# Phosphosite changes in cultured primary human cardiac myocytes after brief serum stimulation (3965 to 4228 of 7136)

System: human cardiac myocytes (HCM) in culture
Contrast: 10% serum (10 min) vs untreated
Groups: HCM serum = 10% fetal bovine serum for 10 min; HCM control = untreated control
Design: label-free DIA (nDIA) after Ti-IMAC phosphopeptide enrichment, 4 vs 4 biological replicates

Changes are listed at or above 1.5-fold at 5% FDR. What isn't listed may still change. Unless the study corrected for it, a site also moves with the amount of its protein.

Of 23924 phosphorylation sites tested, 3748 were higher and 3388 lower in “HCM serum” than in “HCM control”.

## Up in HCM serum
PLEKHA6 S808 (Pleckstrin homology domain-containing family A member 6) [Q9Y2H5]: 2.9x, 4/4 agree; NFATC1 S233 (Nuclear factor of activated T-cells, cytoplasmic 1) [O95644]: 2.9x, 4/4 agree; FAM110B S235 (Protein FAM110B) [Q8TC76]: 2.9x, 4/4 agree; METTL22 S40 (Methyltransferase-like protein 22) [Q9BUU2]: 2.9x, 4/4 agree; GRIPAP1 S655 (GRIP1-associated protein 1) [Q4V328]: 2.9x, 4/4 agree; SCRIB S1223 (Protein scribble homolog) [Q14160]: 2.9x, 4/4 agree; GLI3 S295 (Transcriptional activator GLI3) [P10071]: 2.9x, 4/4 agree; KTN1 S1289 (Kinectin) [Q86UP2]: 2.9x, 4/4 agree; ATF7 T53 (Cyclic AMP-dependent transcription factor ATF-7) [P17544]: 2.9x, 4/4 agree; KIAA1191 S21 (Putative monooxygenase p33MONOX) [Q96A73]: 2.9x, 4/4 agree; MAP1B T837 (Microtubule-associated protein 1B) [P46821]: 2.9x, 4/4 agree; ZCCHC17 S114 (Zinc finger CCHC domain-containing protein 17) [Q9NP64]: 2.9x, 4/4 agree; IRS1 S527 (Insulin receptor substrate 1) [P35568]: 2.9x, 4/4 agree; FLNC S2623 (Filamin-C) [Q14315]: 2.9x, 4/4 agree; PPP1R13L S183 (RelA-associated inhibitor) [Q8WUF5]: 2.9x, 4/4 agree; CEP128 S167 (Centrosomal protein of 128 kDa) [Q6ZU80]: 2.9x, 4/4 agree; ELF1 S432 (ETS-related transcription factor Elf-1) [P32519]: 2.8x, 4/4 agree; NUP153 S516 (Nuclear pore complex protein Nup153) [P49790]: 2.8x, 4/4 agree; RIPOR1 S1125 (Rho family-interacting cell polarization regulator 1) [Q6ZS17]: 2.8x, 4/4 agree.
NIN S152 (Ninein) [Q8N4C6]: 2.8x, 4/4 agree; LIMA1 T57 (LIM domain and actin-binding protein 1) [Q9UHB6]: 2.8x, 4/4 agree; LIN9 S65 (Protein lin-9 homolog) [Q5TKA1]: 2.8x, 4/4 agree; MAVS T121 (Mitochondrial antiviral-signaling protein) [Q7Z434]: 2.8x, 4/4 agree; DICER1 S1142 (Endoribonuclease Dicer) [Q9UPY3]: 2.8x, 4/4 agree; SZT2 S2136 (KICSTOR complex protein SZT2) [Q5T011]: 2.8x, 4/4 agree; CDC16 T581 (Cell division cycle protein 16 homolog) [Q13042]: 2.8x, 4/4 agree; AHNAK T4100 (Neuroblast differentiation-associated protein AHNAK) [Q09666]: 2.8x, 4/4 agree; SIPA1 S839 (Signal-induced proliferation-associated protein 1) [Q96FS4]: 2.8x, 4/4 agree; RPS20 T9 (Small ribosomal subunit protein uS10) [P60866]: 2.8x, 4/4 agree; TNKS1BP1 S1301 (182 kDa tankyrase-1-binding protein) [Q9C0C2]: 2.8x, 4/4 agree; ZC3HC1 S321 (Zinc finger C3HC-type protein 1) [Q86WB0]: 2.8x, 4/4 agree; GOLGA3 S983 (Golgin subfamily A member 3) [Q08378]: 2.8x, 4/4 agree; RALGAPA2 T715 (Ral GTPase-activating protein subunit alpha-2) [Q2PPJ7]: 2.8x, 4/4 agree; RPS3 T242 (Small ribosomal subunit protein uS3) [P23396]: 2.8x, 4/4 agree; KHDRBS1 S20 (KH domain-containing, RNA-binding, signal transduction-associated protein 1) [Q07666]: 2.8x, 4/4 agree; CSNK1A1 T321 (Casein kinase I isoform alpha) [P48729]: 2.8x, 4/4 agree; FIP1L1 S112 (Pre-mRNA 3'-end-processing factor FIP1) [Q6UN15]: 2.8x, 4/4 agree; LPXN Y22 (Leupaxin) [O60711]: 2.8x, 4/4 agree.
ARHGEF40 S419 (Rho guanine nucleotide exchange factor 40) [Q8TER5]: 2.8x, 4/4 agree; TNS3 S811 (Tensin-3) [Q68CZ2]: 2.8x, 4/4 agree; GAB3 S482 (GRB2-associated-binding protein 3) [Q8WWW8]: 2.8x, 4/4 agree; AFDN T1211 (Afadin) [P55196]: 2.8x, 4/4 agree; SLC23A2 S81 (Solute carrier family 23 member 2) [Q9UGH3]: 2.8x, 4/4 agree; RNF135 S184 (E3 ubiquitin-protein ligase RNF135) [Q8IUD6]: 2.8x, 4/4 agree; FOXK1 S472 (Forkhead box protein K1) [P85037]: 2.8x, 4/4 agree; SASH1 S486 (SAM and SH3 domain-containing protein 1) [O94885]: 2.8x, 4/4 agree; CEP131 S114 (Centrosomal protein of 131 kDa) [Q9UPN4]: 2.8x, 4/4 agree; USP35 S982 (Ubiquitin carboxyl-terminal hydrolase 35) [Q9P2H5]: 2.8x, 4/4 agree; KNOP1 S387 (Lysine-rich nucleolar protein 1) [Q1ED39]: 2.8x, 4/4 agree; MDC1 T1649 (Mediator of DNA damage checkpoint protein 1) [Q14676]: 2.8x, 4/4 agree; CEP170 S1241 (Centrosomal protein of 170 kDa) [Q5SW79]: 2.8x, 4/4 agree; GART S802 (Trifunctional purine biosynthetic protein adenosine-3) [P22102]: 2.8x, 4/4 agree; SMCR8 S614 (Guanine nucleotide exchange protein SMCR8) [Q8TEV9]: 2.8x, 4/4 agree; ATOSB S337 (Atos homolog protein B) [Q7L5A3]: 2.8x, 4/4 agree; XRCC1 S266 (DNA repair protein XRCC1) [P18887]: 2.8x, 4/4 agree; CTDSPL2 S28 (CTD small phosphatase-like protein 2) [Q05D32]: 2.8x, 4/4 agree; TOM1L2 S479 (TOM1-like protein 2) [Q6ZVM7]: 2.8x, 4/4 agree.
APLF T158 (Aprataxin and PNK-like factor) [Q8IW19]: 2.8x, 4/4 agree; RASAL2 S954 (Ras GTPase-activating protein nGAP) [Q9UJF2]: 2.8x, 4/4 agree; NCOR2 S1778 (Nuclear receptor corepressor 2) [Q9Y618]: 2.8x, 4/4 agree; DTNBP1 S11 (Dysbindin) [Q96EV8]: 2.8x, 4/4 agree; SON S160 (Protein SON) [P18583]: 2.8x, 4/4 agree; GOSR1 Y50 (Golgi SNAP receptor complex member 1) [O95249]: 2.8x, 4/4 agree; WDR24 S484 (GATOR2 complex protein WDR24) [Q96S15]: 2.8x, 4/4 agree; SYMPK S494 (Symplekin) [Q92797]: 2.8x, 4/4 agree; ACACA S5 (Acetyl-CoA carboxylase 1) [Q13085]: 2.8x, 4/4 agree; ANKLE2 S528 (Ankyrin repeat and LEM domain-containing protein 2) [Q86XL3]: 2.8x, 4/4 agree; TNS1 S1040 (Tensin-1) [Q9HBL0]: 2.8x, 4/4 agree; MACF1 S1376 (Microtubule-actin cross-linking factor 1, isoforms 1/2/3/4/5) [Q9UPN3]: 2.8x, 4/4 agree; BAG4 S245 (BAG family molecular chaperone regulator 4) [O95429]: 2.8x, 4/4 agree; DDX20 S500 (Probable ATP-dependent RNA helicase DDX20) [Q9UHI6]: 2.8x, 4/4 agree; AKAP12 S75 (A-kinase anchor protein 12) [Q02952]: 2.8x, 4/4 agree; PRRC2B S1422 (Protein PRRC2B) [Q5JSZ5]: 2.8x, 4/4 agree; TBC1D10B S707 (TBC1 domain family member 10B) [Q4KMP7]: 2.8x, 4/4 agree; FN1 S41 (Fibronectin) [P02751]: 2.8x, 4/4 agree; SVIL S928 (Supervillin) [O95425]: 2.8x, 4/4 agree.
MED26 T504 (Mediator of RNA polymerase II transcription subunit 26) [O95402]: 2.8x, 4/4 agree; STAT1 S727 (Signal transducer and activator of transcription 1-alpha/beta) [P42224]: 2.8x, 4/4 agree; HEATR6 S9 (HEAT repeat-containing protein 6) [Q6AI08]: 2.8x, 4/4 agree; ARHGEF12 S1288 (Rho guanine nucleotide exchange factor 12) [Q9NZN5]: 2.8x, 4/4 agree; PRKD1 S910 (Serine/threonine-protein kinase D1) [Q15139]: 2.8x, 4/4 agree; PEAK1 S495 (Inactive tyrosine-protein kinase PEAK1) [Q9H792]: 2.8x, 4/4 agree; LRRFIP2 S18 (Leucine-rich repeat flightless-interacting protein 2) [Q9Y608]: 2.8x, 4/4 agree; SIK2 S674 (Serine/threonine-protein kinase SIK2) [Q9H0K1]: 2.8x, 4/4 agree; TPPP S32 (Tubulin polymerization-promoting protein) [O94811]: 2.8x, 4/4 agree; CASP1 S149 (Caspase-1) [P29466]: 2.8x, 4/4 agree; BICC1 T659 (Protein bicaudal C homolog 1) [Q9H694]: 2.8x, 4/4 agree; KIAA1671 S1760 (Uncharacterized protein KIAA1671) [Q9BY89]: 2.8x, 4/4 agree; MTDH S298 (Protein LYRIC) [Q86UE4]: 2.8x, 4/4 agree; TCF12 S142 (Transcription factor 12) [Q99081]: 2.8x, 4/4 agree; GPRIN1 S862 (G protein-regulated inducer of neurite outgrowth 1) [Q7Z2K8]: 2.8x, 4/4 agree; MAP1B T1270 (Microtubule-associated protein 1B) [P46821]: 2.8x, 4/4 agree; RBM5 S18 (RNA-binding protein 5) [P52756]: 2.8x, 4/4 agree; HPS4 S272 (BLOC-3 complex member HPS4) [Q9NQG7]: 2.8x, 4/4 agree; MPRIP T348 (Myosin phosphatase Rho-interacting protein) [Q6WCQ1]: 2.8x, 4/4 agree.
ZFPM1 S935 (Zinc finger protein ZFPM1) [Q8IX07]: 2.8x, 4/4 agree; RBM14 S618 (RNA-binding protein 14) [Q96PK6]: 2.8x, 4/4 agree; AHNAK S5763 (Neuroblast differentiation-associated protein AHNAK) [Q09666]: 2.8x, 4/4 agree; SCRIB S741 (Protein scribble homolog) [Q14160]: 2.8x, 4/4 agree; VASP T335 (Vasodilator-stimulated phosphoprotein) [P50552]: 2.7x, 4/4 agree; RBM14 S620 (RNA-binding protein 14) [Q96PK6]: 2.7x, 4/4 agree; PTBP1 S490 (Polypyrimidine tract-binding protein 1) [P26599]: 2.7x, 4/4 agree; MED24 S862 (Mediator of RNA polymerase II transcription subunit 24) [O75448]: 2.7x, 4/4 agree; DOCK1 S1823 (Dedicator of cytokinesis protein 1) [Q14185]: 2.7x, 4/4 agree; TNFAIP3 S423 (Tumor necrosis factor alpha-induced protein 3) [P21580]: 2.7x, 4/4 agree; HK1 S449 (Hexokinase-1) [P19367]: 2.7x, 4/4 agree; SPECC1L S868 (Cytospin-A) [Q69YQ0]: 2.7x, 4/4 agree; HMGA1 S36 (High mobility group protein HMG-I/HMG-Y) [P17096]: 2.7x, 4/4 agree; ACTN1 T230 (Alpha-actinin-1) [P12814]: 2.7x, 4/4 agree; TNS1 S1045 (Tensin-1) [Q9HBL0]: 2.7x, 4/4 agree; SASH1 S297 (SAM and SH3 domain-containing protein 1) [O94885]: 2.7x, 4/4 agree; RAI1 S1358 (Retinoic acid-induced protein 1) [Q7Z5J4]: 2.7x, 4/4 agree; PKN2 S21 (Serine/threonine-protein kinase N2) [Q16513]: 2.7x, 4/4 agree; RIC1 S1017 (Guanine nucleotide exchange factor subunit RIC1) [Q4ADV7]: 2.7x, 4/4 agree.
PPP1R3C S293 (Protein phosphatase 1 regulatory subunit 3C) [Q9UQK1]: 2.7x, 4/4 agree; TSC2 S923 (Tuberin) [P49815]: 2.7x, 4/4 agree; C17orf75 S8 (Protein Njmu-R1) [Q9HAS0]: 2.7x, 4/4 agree; HEPH S1145 (Hephaestin) [Q9BQS7]: 2.7x, 4/4 agree; ZC3H14 S735 (Zinc finger CCCH domain-containing protein 14) [Q6PJT7]: 2.7x, 4/4 agree; TESK1 S437 (Dual specificity testis-specific protein kinase 1) [Q15569]: 2.7x, 4/4 agree; TESK1 S441 (Dual specificity testis-specific protein kinase 1) [Q15569]: 2.7x, 4/4 agree; WASHC2C S1053 (WASH complex subunit 2C) [Q9Y4E1]: 2.7x, 4/4 agree; MKI67 T1923 (Proliferation marker protein Ki-67) [P46013]: 2.7x, 4/4 agree; PPARG S112 (Peroxisome proliferator-activated receptor gamma) [P37231]: 2.7x, 4/4 agree; TIAM1 S1020 (Rho guanine nucleotide exchange factor TIAM1) [Q13009]: 2.7x, 4/4 agree; SUCLG2 S202 (Succinate--CoA ligase [GDP-forming] subunit beta, mitochondrial) [Q96I99]: 2.7x, 4/4 agree; DFFA Y27 (DNA fragmentation factor subunit alpha) [O00273]: 2.7x, 4/4 agree; POLR1G S128 (DNA-directed RNA polymerase I subunit RPA34) [O15446]: 2.7x, 4/4 agree; CRYAB S59 (Alpha-crystallin B chain) [P02511]: 2.7x, 4/4 agree; CFAP97 S218 (Cilia- and flagella-associated protein 97) [Q9P2B7]: 2.7x, 4/4 agree; PLIN3 S196 (Perilipin-3) [O60664]: 2.7x, 4/4 agree; PNN S66 (Pinin) [Q9H307]: 2.7x, 4/4 agree.

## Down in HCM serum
SPTBN1 S446 (Spectrin beta chain, non-erythrocytic 1) [Q01082]: 2.5x, 4/4 agree; SLAIN2 S377 (SLAIN motif-containing protein 2) [Q9P270]: 2.5x, 4/4 agree; CAMK2A T286 (Calcium/calmodulin-dependent protein kinase type II subunit alpha) [Q9UQM7]: 2.5x, 4/4 agree; ARHGAP29 S1144 (Rho GTPase-activating protein 29) [Q52LW3]: 2.5x, 4/4 agree; VASP S239 (Vasodilator-stimulated phosphoprotein) [P50552]: 2.5x, 4/4 agree; PIK3C2A S1281 (Phosphatidylinositol 4-phosphate 3-kinase C2 domain-containing subunit alpha) [O00443]: 2.5x, 4/4 agree; PPFIA1 S668 (Liprin-alpha-1) [Q13136]: 2.5x, 4/4 agree; DNAJC14 S28 (DnaJ homolog subfamily C member 14) [Q6Y2X3]: 2.5x, 4/4 agree; FAM117B S307 (Protein FAM117B) [Q6P1L5]: 2.5x, 4/4 agree; BAIAP2L1 T257 (BAR/IMD domain-containing adapter protein 2-like 1) [Q9UHR4]: 2.5x, 4/4 agree; BAIAP2L1 S261 (BAR/IMD domain-containing adapter protein 2-like 1) [Q9UHR4]: 2.5x, 4/4 agree; AHNAK S3294 (Neuroblast differentiation-associated protein AHNAK) [Q09666]: 2.5x, 4/4 agree; WNK1 S1261 (Serine/threonine-protein kinase WNK1) [Q9H4A3]: 2.5x, 4/4 agree; LMO7 S257 (LIM domain only protein 7) [Q8WWI1]: 2.5x, 4/4 agree; MYOF S193 (Myoferlin) [Q9NZM1]: 2.5x, 4/4 agree; REV3L S1305 (DNA polymerase zeta catalytic subunit) [O60673]: 2.4x, 4/4 agree; GLCCI1 S79 (Glucocorticoid-induced transcript 1 protein) [Q86VQ1]: 2.4x, 4/4 agree; YAP1 S382 (Transcriptional coactivator YAP1) [P46937]: 2.4x, 4/4 agree; YAP1 S397 (Transcriptional coactivator YAP1) [P46937]: 2.4x, 4/4 agree; ENSA S67 (Alpha-endosulfine) [O43768]: 2.4x, 4/4 agree; PPP1R3E S16 (Protein phosphatase 1 regulatory subunit 3E) [Q9H7J1]: 2.4x, 4/4 agree; USB1 S36 (U6 snRNA phosphodiesterase 1) [Q9BQ65]: 2.4x, 4/4 agree; TARBP2 S152 (RISC-loading complex subunit TARBP2) [Q15633]: 2.4x, 4/4 agree.
CAVIN1 S366 (Caveolae-associated protein 1) [Q6NZI2]: 2.4x, 4/4 agree; KALRN S1773 (Kalirin) [O60229]: 2.4x, 4/4 agree; ADCY9 S610 (Adenylate cyclase type 9) [O60503]: 2.4x, 4/4 agree; REEP2 S150 (Receptor expression-enhancing protein 2) [Q9BRK0]: 2.4x, 4/4 agree; SIPA1L1 S255 (Signal-induced proliferation-associated 1-like protein 1) [O43166]: 2.4x, 4/4 agree; PTPN1 S50 (Tyrosine-protein phosphatase non-receptor type 1) [P18031]: 2.4x, 4/4 agree; TRIP12 S997 (E3 ubiquitin-protein ligase TRIP12) [Q14669]: 2.4x, 4/4 agree; LDLRAP1 S14 (Low density lipoprotein receptor adapter protein 1) [Q5SW96]: 2.4x, 4/4 agree; BANP S90 (Protein BANP) [Q8N9N5]: 2.4x, 4/4 agree; ERCC5 S341 (DNA excision repair protein ERCC-5) [P28715]: 2.4x, 4/4 agree; BLTP1 S1206 (Bridge-like lipid transfer protein family member 1) [Q2LD37]: 2.4x, 4/4 agree; AHNAK S1138 (Neuroblast differentiation-associated protein AHNAK) [Q09666]: 2.4x, 4/4 agree; NHS S271 (Actin remodeling regulator NHS) [Q6T4R5]: 2.4x, 4/4 agree; SPECC1 S826 (Cytospin-B) [Q5M775]: 2.4x, 4/4 agree; CNN3 S215 (Calponin-3) [Q15417]: 2.4x, 4/4 agree; ARHGEF9 S502 (Rho guanine nucleotide exchange factor 9) [O43307]: 2.4x, 4/4 agree; MAP3K11 S699 (Mitogen-activated protein kinase kinase kinase 11) [Q16584]: 2.4x, 4/4 agree; RPRD2 S1185 (Regulation of nuclear pre-mRNA domain-containing protein 2) [Q5VT52]: 2.4x, 4/4 agree; CD276 S523 (CD276 antigen) [Q5ZPR3]: 2.4x, 4/4 agree; ATF7IP S113 (Activating transcription factor 7-interacting protein 1) [Q6VMQ6]: 2.4x, 4/4 agree; DLG5 S864 (Disks large homolog 5) [Q8TDM6]: 2.4x, 4/4 agree; AFDN S1083 (Afadin) [P55196]: 2.4x, 4/4 agree; COIL T303 (Coilin) [P38432]: 2.4x, 4/4 agree.
R3HCC1 S236 (R3H and coiled-coil domain-containing protein 1) [Q9Y3T6]: 2.4x, 4/4 agree; NHS S1062 (Actin remodeling regulator NHS) [Q6T4R5]: 2.4x, 4/4 agree; C2CD2 S457 (C2 domain-containing protein 2) [Q9Y426]: 2.4x, 4/4 agree; NBR1 S673 (Next to BRCA1 gene 1 protein) [Q14596]: 2.4x, 4/4 agree; PACS1 T504 (Phosphofurin acidic cluster sorting protein 1) [Q6VY07]: 2.4x, 4/4 agree; MAP7D1 S254 (MAP7 domain-containing protein 1) [Q3KQU3]: 2.4x, 4/4 agree; ITGB1 Y783 (Integrin beta-1) [P05556]: 2.4x, 4/4 agree; COBLL1 S222 (Cordon-bleu protein-like 1) [Q53SF7]: 2.4x, 4/4 agree; CNN3 S162 (Calponin-3) [Q15417]: 2.4x, 4/4 agree; PTPRK S856 (Receptor-type tyrosine-protein phosphatase kappa) [Q15262]: 2.4x, 4/4 agree; PCM1 T150 (Pericentriolar material 1 protein) [Q15154]: 2.4x, 4/4 agree; JAZF1 T113 (Juxtaposed with another zinc finger protein 1) [Q86VZ6]: 2.4x, 4/4 agree; JAZF1 T109 (Juxtaposed with another zinc finger protein 1) [Q86VZ6]: 2.4x, 4/4 agree; PDLIM2 S134 (PDZ and LIM domain protein 2) [Q96JY6]: 2.4x, 4/4 agree; DLGAP1 S419 (Disks large-associated protein 1) [O14490]: 2.4x, 4/4 agree; COG6 S83 (Conserved oligomeric Golgi complex subunit 6) [Q9Y2V7]: 2.4x, 4/4 agree; SYNPO S525 (Synaptopodin) [Q8N3V7]: 2.4x, 4/4 agree; SLC9A1 S605 (Sodium/hydrogen exchanger 1) [P19634]: 2.4x, 4/4 agree; CWC25 S170 (Pre-mRNA-splicing factor CWC25 homolog) [Q9NXE8]: 2.4x, 4/4 agree; DOCK7 S1403 (Dedicator of cytokinesis protein 7) [Q96N67]: 2.4x, 4/4 agree; HERC2 S2454 (E3 ubiquitin-protein ligase HERC2) [O95714]: 2.4x, 4/4 agree; GPRIN1 T25 (G protein-regulated inducer of neurite outgrowth 1) [Q7Z2K8]: 2.4x, 4/4 agree; SLITRK4 S663 (SLIT and NTRK-like protein 4) [Q8IW52]: 2.4x, 4/4 agree.
GPNMB S542 (Transmembrane glycoprotein NMB) [Q14956]: 2.4x, 4/4 agree; HYCC2 T306 (Hyccin 2) [Q8IXS8]: 2.4x, 4/4 agree; MCC S702 (Colorectal mutant cancer protein) [P23508]: 2.4x, 4/4 agree; MCM4 S326 (DNA replication licensing factor MCM4) [P33991]: 2.4x, 4/4 agree; NUP153 S330 (Nuclear pore complex protein Nup153) [P49790]: 2.4x, 4/4 agree; HLA-A S343 (HLA class I histocompatibility antigen, A alpha chain) [P04439]: 2.4x, 4/4 agree; KMT2C S200 (Histone-lysine N-methyltransferase 2C) [Q8NEZ4]: 2.4x, 4/4 agree; AFF1 S750 (AF4/FMR2 family member 1) [P51825]: 2.4x, 4/4 agree; ARF6 S38 (ADP-ribosylation factor 6) [P62330]: 2.4x, 4/4 agree; ASXL2 S1319 (Putative Polycomb group protein ASXL2) [Q76L83]: 2.4x, 4/4 agree; BHLHE41 S122 (Class E basic helix-loop-helix protein 41) [Q9C0J9]: 2.4x, 4/4 agree; SPATA33 S94 (Spermatogenesis-associated protein 33) [Q96N06]: 2.4x, 4/4 agree; PRKCD T218 (Protein kinase C delta type) [Q05655]: 2.4x, 4/4 agree; PEAR1 Y1007 (Platelet endothelial aggregation receptor 1) [Q5VY43]: 2.4x, 4/4 agree; OTUD5 S508 (OTU domain-containing protein 5) [Q96G74]: 2.4x, 4/4 agree; ZNF106 S1026 (Zinc finger protein 106) [Q9H2Y7]: 2.4x, 4/4 agree; TJAP1 S531 (Tight junction-associated protein 1) [Q5JTD0]: 2.4x, 4/4 agree; NCOA4 S456 (Nuclear receptor coactivator 4) [Q13772]: 2.4x, 4/4 agree; TANC2 S169 (Protein TANC2) [Q9HCD6]: 2.4x, 4/4 agree; NUP98 S1099 (Nuclear pore complex protein Nup98-Nup96) [P52948]: 2.4x, 4/4 agree; SHISA3 S154 (Protein shisa-3 homolog) [A0PJX4]: 2.4x, 4/4 agree; FGD6 S721 (FYVE, RhoGEF and PH domain-containing protein 6) [Q6ZV73]: 2.4x, 4/4 agree; CTTNBP2NL S568 (CTTNBP2 N-terminal-like protein) [Q9P2B4]: 2.4x, 4/4 agree.
RNF26 T327 (E3 ubiquitin-protein ligase RNF26) [Q9BY78]: 2.4x, 4/4 agree; UBE3B S624 (Ubiquitin-protein ligase E3B) [Q7Z3V4]: 2.4x, 4/4 agree; SMAP2 S237 (Stromal membrane-associated protein 2) [Q8WU79]: 2.4x, 4/4 agree; MTCL1 S1838 (Microtubule cross-linking factor 1) [Q9Y4B5]: 2.4x, 4/4 agree; MKNK1 S221 (MAP kinase-interacting serine/threonine-protein kinase 1) [Q9BUB5]: 2.4x, 4/4 agree; SCRIB S1309 (Protein scribble homolog) [Q14160]: 2.4x, 4/4 agree; JUNB T255 (Transcription factor JunB) [P17275]: 2.4x, 4/4 agree; OTUD7B T547 (OTU domain-containing protein 7B) [Q6GQQ9]: 2.4x, 4/4 agree; DCBLD2 Y750 (Discoidin, CUB and LCCL domain-containing protein 2) [Q96PD2]: 2.4x, 4/4 agree; BRD4 S1204 (Bromodomain-containing protein 4) [O60885]: 2.4x, 4/4 agree; NCOR1 S1263 (Nuclear receptor corepressor 1) [O75376]: 2.4x, 4/4 agree; PTPRM S790 (Receptor-type tyrosine-protein phosphatase mu) [P28827]: 2.4x, 4/4 agree; ZNF318 S1037 (Zinc finger protein 318) [Q5VUA4]: 2.4x, 4/4 agree; LPCAT2 S34 (Lysophosphatidylcholine acyltransferase 2) [Q7L5N7]: 2.4x, 4/4 agree; MAP1A S2427 (Microtubule-associated protein 1A) [P78559]: 2.4x, 4/4 agree; FAM193A S293 (Protein FAM193A) [P78312]: 2.4x, 4/4 agree; ASXL2 S845 (Putative Polycomb group protein ASXL2) [Q76L83]: 2.4x, 4/4 agree; GJA1 S297 (Gap junction alpha-1 protein) [P17302]: 2.4x, 4/4 agree; WWTR1 T283 (WW domain-containing transcription regulator protein 1) [Q9GZV5]: 2.4x, 4/4 agree; C1orf198 S37 (Uncharacterized protein C1orf198) [Q9H425]: 2.3x, 4/4 agree; LARP4B S599 (La-related protein 4B) [Q92615]: 2.3x, 4/4 agree; SUPT5H T1034 (Transcription elongation factor SPT5) [O00267]: 2.3x, 4/4 agree; SLC25A5 S22 (ADP/ATP translocase 2) [P05141]: 2.3x, 4/4 agree.
RPLP0 T163 (Large ribosomal subunit protein uL10) [P05388]: 2.3x, 4/4 agree; ITSN2 S884 (Intersectin-2) [Q9NZM3]: 2.3x, 4/4 agree; ADAM19 S818 (Disintegrin and metalloproteinase domain-containing protein 19) [Q9H013]: 2.3x, 4/4 agree; DUSP28 S13 (Dual specificity phosphatase 28) [Q4G0W2]: 2.3x, 4/4 agree; ATXN1L T456 (Ataxin-1-like) [P0C7T5]: 2.3x, 4/4 agree; WDR62 S33 (WD repeat-containing protein 62) [O43379]: 2.3x, 4/4 agree; OFD1 S762 (Centriole and centriolar satellite protein OFD1) [O75665]: 2.3x, 4/4 agree; DCLK1 S151 (Serine/threonine-protein kinase DCLK1) [O15075]: 2.3x, 4/4 agree; KIF14 S1139 (Kinesin-like protein KIF14) [Q15058]: 2.3x, 4/4 agree; BCL9L S954 (B-cell CLL/lymphoma 9-like protein) [Q86UU0]: 2.3x, 4/4 agree; NUDCD1 S8 (NudC domain-containing protein 1) [Q96RS6]: 2.3x, 4/4 agree; CCDC88A S237 (Girdin) [Q3V6T2]: 2.3x, 4/4 agree; ALPL S110 (Alkaline phosphatase, tissue-nonspecific isozyme) [P05186]: 2.3x, 4/4 agree; RELCH S170 (RAB11-binding protein RELCH) [Q9P260]: 2.3x, 4/4 agree; CASP8AP2 S567 (CASP8-associated protein 2) [Q9UKL3]: 2.3x, 4/4 agree; DBNL S275 (Drebrin-like protein) [Q9UJU6]: 2.3x, 4/4 agree; OSMR S800 (Oncostatin-M-specific receptor subunit beta) [Q99650]: 2.3x, 4/4 agree.